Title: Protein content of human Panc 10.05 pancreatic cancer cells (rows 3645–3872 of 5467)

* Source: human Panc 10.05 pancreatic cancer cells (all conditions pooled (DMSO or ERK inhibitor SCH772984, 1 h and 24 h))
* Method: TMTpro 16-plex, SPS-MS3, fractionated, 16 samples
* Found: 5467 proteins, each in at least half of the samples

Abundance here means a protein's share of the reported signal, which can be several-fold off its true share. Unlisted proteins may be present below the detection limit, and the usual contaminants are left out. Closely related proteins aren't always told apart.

CLNS1A (Methylosome subunit pICln) [P54105]: 19 ppm; RPP25 (Ribonuclease P protein subunit p25) [Q9BUL9]: 19 ppm; LAGE3 (EKC/KEOPS complex subunit LAGE3) [Q14657]: 19 ppm; DYNLT3 (Dynein light chain Tctex-type 3) [P51808]: 19 ppm; TONSL (Tonsoku-like protein) [Q96HA7]: 19 ppm; LMF2 (Lipase maturation factor 2) [Q9BU23]: 19 ppm; DLG3 (Disks large homolog 3) [Q92796]: 19 ppm; DHRS7B (Dehydrogenase/reductase SDR family member 7B) [Q6IAN0]: 19 ppm; TBC1D22B (TBC1 domain family member 22B) [Q9NU19]: 19 ppm; JAGN1 (Protein jagunal homolog 1) [Q8N5M9]: 19 ppm; PNKP (Bifunctional polynucleotide phosphatase/kinase) [Q96T60]: 18 ppm; CDK16 (Cyclin-dependent kinase 16) [Q00536]: 18 ppm; RNF128 (E3 ubiquitin-protein ligase RNF128) [Q8TEB7]: 18 ppm; ATE1 (Arginyl-tRNA--protein transferase 1) [O95260]: 18 ppm; GPN1 (GPN-loop GTPase 1) [Q9HCN4]: 18 ppm; NDUFB7 (NADH dehydrogenase [ubiquinone] 1 beta subcomplex subunit 7) [P17568]: 18 ppm; PTPMT1 (Phosphatidylglycerophosphatase and protein-tyrosine phosphatase 1) [Q8WUK0]: 18 ppm; MAP1LC3B/MAP1LC3B2 (Microtubule-associated protein 1 light chain 3 beta) [Q9GZQ8]: 18 ppm; POFUT2 (GDP-fucose protein O-fucosyltransferase 2) [Q9Y2G5]: 18 ppm; WDR7 (WD repeat-containing protein 7) [Q9Y4E6]: 18 ppm.
ZFPL1 (Zinc finger protein-like 1) [O95159]: 18 ppm; PELO (Protein pelota homolog) [Q9BRX2]: 18 ppm; JPH1 (Junctophilin-1) [Q9HDC5]: 18 ppm; COMMD4 (COMM domain-containing protein 4) [Q9H0A8]: 18 ppm; RPUSD3 (Mitochondrial mRNA pseudouridine synthase RPUSD3) [Q6P087]: 18 ppm; CLASRP (CLK4-associating serine/arginine rich protein) [Q8N2M8]: 18 ppm; GLE1 (mRNA export factor GLE1) [Q53GS7]: 18 ppm; CASKIN2 (Caskin-2) [Q8WXE0]: 18 ppm; Mgu (Uroporphyrinogen-III synthase) [P10746]: 18 ppm; TEAD3 (Transcriptional enhancer factor TEF-5) [Q99594]: 18 ppm; SMYD2 (N-lysine methyltransferase SMYD2) [Q9NRG4]: 18 ppm; INPP5F (Phosphatidylinositide phosphatase SAC2) [Q9Y2H2]: 18 ppm; CISD3 (CDGSH iron-sulfur domain-containing protein 3, mitochondrial) [P0C7P0]: 18 ppm; C8orf82 (UPF0598 protein C8orf82) [Q6P1X6]: 18 ppm; ADAP1 (Arf-GAP with dual PH domain-containing protein 1) [O75689]: 18 ppm; NF2 (Merlin) [P35240]: 18 ppm; FNTB (Protein farnesyltransferase subunit beta) [P49356]: 18 ppm; ATP5ME (ATP synthase F(0) complex subunit e, mitochondrial) [P56385]: 18 ppm; MARS2 (Methionine--tRNA ligase, mitochondrial) [Q96GW9]: 18 ppm; KAT2A (Histone acetyltransferase KAT2A) [Q92830]: 18 ppm.
SERINC1 (Serine incorporator 1) [Q9NRX5]: 18 ppm; ALG8 (Dolichyl pyrophosphate Glc1Man9GlcNAc2 alpha-1,3-glucosyltransferase) [Q9BVK2]: 18 ppm; MEAF6 (Chromatin modification-related protein MEAF6) [Q9HAF1]: 18 ppm; DMAC2 (Distal membrane-arm assembly complex protein 2) [Q9NW81]: 18 ppm; MLKL (Mixed lineage kinase domain-like protein) [Q8NB16]: 18 ppm; NUDT14 (Uridine diphosphate glucose pyrophosphatase NUDT14) [O95848]: 18 ppm; ASF1A (Histone chaperone ASF1A) [Q9Y294]: 18 ppm; LRRC8A (Volume-regulated anion channel subunit LRRC8A) [Q8IWT6]: 18 ppm; MRPL41 (Large ribosomal subunit protein mL41) [Q8IXM3]: 18 ppm; IRF3 (Interferon regulatory factor 3) [Q14653]: 18 ppm; IVNS1ABP (Influenza virus NS1A-binding protein) [Q9Y6Y0]: 18 ppm; MRPL16 (Large ribosomal subunit protein uL16m) [Q9NX20]: 18 ppm; TIMMDC1 (Complex I assembly factor TIMMDC1, mitochondrial) [Q9NPL8]: 18 ppm; GM2A (Ganglioside GM2 activator) [P17900]: 18 ppm; PRTFDC1 (Phosphoribosyltransferase domain-containing protein 1) [Q9NRG1]: 18 ppm; TRAPPC11 (Trafficking protein particle complex subunit 11) [Q7Z392]: 18 ppm; DNPH1 (5-hydroxymethyl-dUMP N-hydrolase) [O43598]: 18 ppm; ALG1 (Chitobiosyldiphosphodolichol beta-mannosyltransferase) [Q9BT22]: 18 ppm; HECTD4 (Probable E3 ubiquitin-protein ligase HECTD4) [Q9Y4D8]: 18 ppm; HELB (DNA helicase B) [Q8NG08]: 18 ppm.
HAUS7 (HAUS augmin-like complex subunit 7) [Q99871]: 18 ppm; ATPAF1 (ATP synthase mitochondrial F1 complex assembly factor 1) [Q5TC12]: 18 ppm; TMED8 (Protein TMED8) [Q6PL24]: 18 ppm; CCNL1 (Cyclin-L1) [Q9UK58]: 18 ppm; AGAP1 (Arf-GAP with GTPase, ANK repeat and PH domain-containing protein 1) [Q9UPQ3]: 18 ppm; USF2 (Upstream stimulatory factor 2) [Q15853]: 18 ppm; DAD1 (Dolichyl-diphosphooligosaccharide--protein glycosyltransferase subunit DAD1) [P61803]: 18 ppm; PLK1 (Serine/threonine-protein kinase PLK1) [P53350]: 18 ppm; BRMS1 (Breast cancer metastasis-suppressor 1) [Q9HCU9]: 18 ppm; TRMT1 (tRNA (guanine(26)-N(2))-dimethyltransferase) [Q9NXH9]: 18 ppm; GLRX (Glutaredoxin-1) [P35754]: 18 ppm; MTERF3 (Transcription termination factor 3, mitochondrial) [Q96E29]: 18 ppm; MNAT1 (CDK-activating kinase assembly factor MAT1) [P51948]: 17 ppm; VPS36 (Vacuolar protein-sorting-associated protein 36) [Q86VN1]: 17 ppm; CNOT11 (CCR4-NOT transcription complex subunit 11) [Q9UKZ1]: 17 ppm; TAF4 (Transcription initiation factor TFIID subunit 4) [O00268]: 17 ppm; NUDT9 (ADP-ribose pyrophosphatase, mitochondrial) [Q9BW91]: 17 ppm; ZMYM4 (Zinc finger MYM-type protein 4) [Q5VZL5]: 17 ppm; AKT1 (RAC-alpha serine/threonine-protein kinase) [P31749]: 17 ppm; CXADR (Coxsackievirus and adenovirus receptor) [P78310]: 17 ppm.
MAU2 (MAU2 chromatid cohesion factor homolog) [Q9Y6X3]: 17 ppm; CYBA (Cytochrome b-245 light chain) [P13498]: 17 ppm; POLR3B (DNA-directed RNA polymerase III subunit RPC2) [Q9NW08]: 17 ppm; GCFC2 (Intron Large complex component GCFC2) [P16383]: 17 ppm; HPF1 (Histone PARylation factor 1) [Q9NWY4]: 17 ppm; KEAP1 (Kelch-like ECH-associated protein 1) [Q14145]: 17 ppm; ARIH2 (E3 ubiquitin-protein ligase ARIH2) [O95376]: 17 ppm; RDH14 (Retinol dehydrogenase 14) [Q9HBH5]: 17 ppm; MAX (Protein max) [P61244]: 17 ppm; AGO1 (Protein argonaute-1) [Q9UL18]: 17 ppm; JUND (Transcription factor JunD) [P17535]: 17 ppm; CEP97 (Centrosomal protein of 97 kDa) [Q8IW35]: 17 ppm; TRMU (Mitochondrial tRNA-specific 2-thiouridylase 1) [O75648]: 17 ppm; SHFL (Shiftless antiviral inhibitor of ribosomal frameshifting protein) [Q9NUL5]: 17 ppm; CREB1 (Cyclic AMP-responsive element-binding protein 1) [P16220]: 17 ppm; TFPI2 (Tissue factor pathway inhibitor 2) [P48307]: 17 ppm; SPIN1 (Spindlin-1) [Q9Y657]: 17 ppm; EMC2 (ER membrane protein complex subunit 2) [Q15006]: 17 ppm; NXT1 (NTF2-related export protein 1) [Q9UKK6]: 17 ppm; SMG5 (Nonsense-mediated mRNA decay factor SMG5) [Q9UPR3]: 17 ppm.
TRAPPC1 (Trafficking protein particle complex subunit 1) [Q9Y5R8]: 17 ppm; DTX2 (Probable E3 ubiquitin-protein ligase DTX2) [Q86UW9]: 17 ppm; FGFR1OP2 (FGFR1 oncogene partner 2) [Q9NVK5]: 17 ppm; SERPINB8 (Serpin B8) [P50452]: 17 ppm; ZFAND6 (AN1-type zinc finger protein 6) [Q6FIF0]: 17 ppm; NSMCE1 (Non-structural maintenance of chromosomes element 1 homolog) [Q8WV22]: 17 ppm; UEVLD (Ubiquitin-conjugating enzyme E2 variant 3) [Q8IX04]: 17 ppm; SUPT4H1 (Transcription elongation factor SPT4) [P63272]: 17 ppm; RANBP6 (Ran-binding protein 6) [O60518]: 17 ppm; LARS2 (Leucine--tRNA ligase, mitochondrial) [Q15031]: 17 ppm; CEPT1 (Choline/ethanolaminephosphotransferase 1) [Q9Y6K0]: 17 ppm; RBM3 (RNA-binding protein 3) [P98179]: 17 ppm; HRAS (GTPase HRas) [P01112]: 17 ppm; CTSH (Pro-cathepsin H) [P09668]: 17 ppm; MKLN1 (Muskelin) [Q9UL63]: 17 ppm; POLR2G (DNA-directed RNA polymerase II subunit RPB7) [P62487]: 17 ppm; RNF14 (E3 ubiquitin-protein ligase RNF14) [Q9UBS8]: 17 ppm; KTI12 (Protein KTI12 homolog) [Q96EK9]: 17 ppm; MRPS26 (Small ribosomal subunit protein mS26) [Q9BYN8]: 17 ppm; MSH3 (DNA mismatch repair protein Msh3) [P20585]: 17 ppm.
CAAP1 (Caspase activity and apoptosis inhibitor 1) [Q9H8G2]: 17 ppm; VMA21 (Vacuolar ATPase assembly integral membrane protein VMA21) [Q3ZAQ7]: 17 ppm; VTI1A (Vesicle transport through interaction with t-SNAREs homolog 1A) [Q96AJ9]: 17 ppm; MED27 (Mediator of RNA polymerase II transcription subunit 27) [Q6P2C8]: 17 ppm; PPP6R1 (Serine/threonine-protein phosphatase 6 regulatory subunit 1) [Q9UPN7]: 17 ppm; LGALSL (Galectin-related protein) [Q3ZCW2]: 17 ppm; SAAL1 (Protein SAAL1) [Q96ER3]: 17 ppm; MBP (Myelin basic protein) [P02686]: 17 ppm; USP11 (Ubiquitin carboxyl-terminal hydrolase 11) [P51784]: 17 ppm; SPICE1 (Spindle and centriole-associated protein 1) [Q8N0Z3]: 17 ppm; JMJD6 (Bifunctional arginine demethylase and lysyl-hydroxylase JMJD6) [Q6NYC1]: 17 ppm; CENPV (Centromere protein V) [Q7Z7K6]: 17 ppm; PLXNB1 (Plexin-B1) [O43157]: 17 ppm; CEP44 (Centrosomal protein of 44 kDa) [Q9C0F1]: 17 ppm; RTTN (Rotatin) [Q86VV8]: 17 ppm; TLE1 (Transducin-like enhancer protein 1) [Q04724]: 16 ppm; HARS2 (Histidine--tRNA ligase, mitochondrial) [P49590]: 16 ppm; RETREG3 (Reticulophagy regulator 3) [Q86VR2]: 16 ppm; ALG9 (Alpha-1,2-mannosyltransferase ALG9) [Q9H6U8]: 16 ppm; UTP23 (rRNA-processing protein UTP23 homolog) [Q9BRU9]: 16 ppm.
MSTO1 (Protein misato homolog 1) [Q9BUK6]: 16 ppm; MACROH2A2 (Core histone macro-H2A.2) [Q9P0M6]: 16 ppm; COPS7A (COP9 signalosome complex subunit 7a) [Q9UBW8]: 16 ppm; IMP4 (U3 small nucleolar ribonucleoprotein protein IMP4) [Q96G21]: 16 ppm; TTI1 (TELO2-interacting protein 1 homolog) [O43156]: 16 ppm; ZMYM2 (Zinc finger MYM-type protein 2) [Q9UBW7]: 16 ppm; EFR3A (Protein EFR3 homolog A) [Q14156]: 16 ppm; LIN7C (Protein lin-7 homolog C) [Q9NUP9]: 16 ppm; TAF6 (Transcription initiation factor TFIID subunit 6) [P49848]: 16 ppm; RGS10 (Regulator of G-protein signaling 10) [O43665]: 16 ppm; CDK5RAP1 (Mitochondrial tRNA methylthiotransferase CDK5RAP1) [Q96SZ6]: 16 ppm; SEZ6L2 (Seizure 6-like protein 2) [Q6UXD5]: 16 ppm; MGAT2 (Alpha-1,6-mannosyl-glycoprotein 2-beta-N-acetylglucosaminyltransferase) [Q10469]: 16 ppm; MRPL17 (Large ribosomal subunit protein bL17m) [Q9NRX2]: 16 ppm; GGPS1 (Geranylgeranyl pyrophosphate synthase) [O95749]: 16 ppm; HSDL1 (Inactive hydroxysteroid dehydrogenase-like protein 1) [Q3SXM5]: 16 ppm; EXD2 (Exonuclease 3'-5' domain-containing protein 2) [Q9NVH0]: 16 ppm; UQCC6 (Ubiquinol-cytochrome c reductase complex assembly factor 6) [Q69YU5]: 16 ppm; EIF4G3 (Eukaryotic translation initiation factor 4 gamma 3) [O43432]: 16 ppm; CCDC51 (Mitochondrial potassium channel) [Q96ER9]: 16 ppm.
SLC25A19 (Mitochondrial thiamine pyrophosphate carrier) [Q9HC21]: 16 ppm; SDC1 (Syndecan-1) [P18827]: 16 ppm; OTUD7B (OTU domain-containing protein 7B) [Q6GQQ9]: 16 ppm; RABL3 (Rab-like protein 3) [Q5HYI8]: 16 ppm; RSBN1L (Lysine-specific demethylase RSBN1L) [Q6PCB5]: 16 ppm; NAGLU (Alpha-N-acetylglucosaminidase) [P54802]: 16 ppm; TRAFD1 (TRAF-type zinc finger domain-containing protein 1) [O14545]: 16 ppm; TARBP1 (tRNA (guanosine(18)-2'-O)-methyltransferase TARBP1) [Q13395]: 16 ppm; NSMCE4A (Non-structural maintenance of chromosomes element 4 homolog A) [Q9NXX6]: 16 ppm; TMEM126A (Transmembrane protein 126A) [Q9H061]: 16 ppm; GDPD3 (Lysophospholipase D GDPD3) [Q7L5L3]: 16 ppm; TMBIM6 (Bax inhibitor 1) [P55061]: 16 ppm; ARID4A (AT-rich interactive domain-containing protein 4A) [P29374]: 16 ppm; CRIM1 (Cysteine-rich motor neuron 1 protein) [Q9NZV1]: 16 ppm; POLG (DNA polymerase subunit gamma-1) [P54098]: 16 ppm; COQ8A (Atypical kinase COQ8A, mitochondrial) [Q8NI60]: 16 ppm; PRKD2 (Serine/threonine-protein kinase D2) [Q9BZL6]: 16 ppm; NEO1 (Neogenin) [Q92859]: 16 ppm; WASHC3 (WASH complex subunit 3) [Q9Y3C0]: 16 ppm; SPATA20 (Spermatogenesis-associated protein 20) [Q8TB22]: 16 ppm.
MRPL23 (Large ribosomal subunit protein uL23m) [Q16540]: 16 ppm; RHOC (Rho-related GTP-binding protein RhoC) [P08134]: 16 ppm; ABCC3 (ATP-binding cassette sub-family C member 3) [O15438]: 16 ppm; TAF6L (TAF6-like RNA polymerase II p300/CBP-associated factor-associated factor 65 kDa subunit 6L) [Q9Y6J9]: 16 ppm; STX3 (Syntaxin-3) [Q13277]: 16 ppm; TOM1L2 (TOM1-like protein 2) [Q6ZVM7]: 16 ppm; TERF2IP (Telomeric repeat-binding factor 2-interacting protein 1) [Q9NYB0]: 16 ppm; ZNF787 (Zinc finger protein 787) [Q6DD87]: 16 ppm; LYSMD2 (LysM and putative peptidoglycan-binding domain-containing protein 2) [Q8IV50]: 16 ppm; GTF2H1 (General transcription factor IIH subunit 1) [P32780]: 16 ppm; JUNB (Transcription factor JunB) [P17275]: 16 ppm; CYP4F11 (Cytochrome P450 4F11) [Q9HBI6]: 16 ppm; KMT2A (Histone-lysine N-methyltransferase 2A) [Q03164]: 16 ppm; OSBPL10 (Oxysterol-binding protein-related protein 10) [Q9BXB5]: 16 ppm; ZFHX3 (Zinc finger homeobox protein 3) [Q15911]: 16 ppm; ADGRF1 (Adhesion G-protein coupled receptor F1) [Q5T601]: 15 ppm; ELMOD2 (ELMO domain-containing protein 2) [Q8IZ81]: 15 ppm; TRPM4 (Transient receptor potential cation channel subfamily M member 4) [Q8TD43]: 15 ppm; SLC27A2 (Long-chain fatty acid transport protein 2) [O14975]: 15 ppm; TERF2 (Telomeric repeat-binding factor 2) [Q15554]: 15 ppm.
HERC6 (Probable E3 ubiquitin-protein ligase HERC6) [Q8IVU3]: 15 ppm; KBTBD2 (Kelch repeat and BTB domain-containing protein 2) [Q8IY47]: 15 ppm; PPOX (Protoporphyrinogen oxidase) [P50336]: 15 ppm; RELCH (RAB11-binding protein RELCH) [Q9P260]: 15 ppm; ADGRG1 (Adhesion G-protein coupled receptor G1) [Q9Y653]: 15 ppm; DTNBP1 (Dysbindin) [Q96EV8]: 15 ppm; PAIP2 (Polyadenylate-binding protein-interacting protein 2) [Q9BPZ3]: 15 ppm; GUK1 (Guanylate kinase) [Q16774]: 15 ppm; TIMM21 (Mitochondrial import inner membrane translocase subunit Tim21) [Q9BVV7]: 15 ppm; DR1 (Protein Dr1) [Q01658]: 15 ppm; EHMT1 (Histone-lysine N-methyltransferase EHMT1) [Q9H9B1]: 15 ppm; GGA2 (ADP-ribosylation factor-binding protein GGA2) [Q9UJY4]: 15 ppm; SLAIN2 (SLAIN motif-containing protein 2) [Q9P270]: 15 ppm; MTO1 (5-taurinomethyluridine-[tRNA] synthase subunit MTO1, mitochondrial) [Q9Y2Z2]: 15 ppm; STK38L (Serine/threonine-protein kinase 38-like) [Q9Y2H1]: 15 ppm; SNAPIN (SNARE-associated protein Snapin) [O95295]: 15 ppm; CIR1 (Corepressor interacting with RBPJ 1) [Q86X95]: 15 ppm; GGCX (Vitamin K-dependent gamma-carboxylase) [P38435]: 15 ppm; CBFB (Core-binding factor subunit beta) [Q13951]: 15 ppm; NPEPL1 (Probable aminopeptidase NPEPL1) [Q8NDH3]: 15 ppm.
NSMCE2 (E3 SUMO-protein ligase NSE2) [Q96MF7]: 15 ppm; HJURP (Holliday junction recognition protein) [Q8NCD3]: 15 ppm; SNRNP35 (U11/U12 small nuclear ribonucleoprotein 35 kDa protein) [Q16560]: 15 ppm; NEB (Nebulin) [P20929]: 15 ppm; TCEANC2 (Transcription elongation factor A N-terminal and central domain-containing protein 2) [Q96MN5]: 15 ppm; FAT2 (Protocadherin Fat 2) [Q9NYQ8]: 15 ppm; ARL6IP5 (PRA1 family protein 3) [O75915]: 15 ppm; ALG3 (Dol-P-Man:Man(5)GlcNAc(2)-PP-Dol alpha-1,3-mannosyltransferase) [Q92685]: 15 ppm.